== IFT140 – Intraflagellar transport 140 in Chlorocebus sabaeus ==

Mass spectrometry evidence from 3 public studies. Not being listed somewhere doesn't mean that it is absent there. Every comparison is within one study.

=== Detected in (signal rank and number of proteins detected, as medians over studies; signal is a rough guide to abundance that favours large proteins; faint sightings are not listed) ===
- Vero E6 cells — no. 2800 of 5100 (2 studies, 1600 to 4000)
- Vero E6 cells (Chlorocebus sabaeus with Severe acute respiratory syndrome coronavirus 2) — no. 3000 of 5200 (2 studies, 2000 to 4000)
- COS-7 cells — no. 5100 of 7900 (1 study)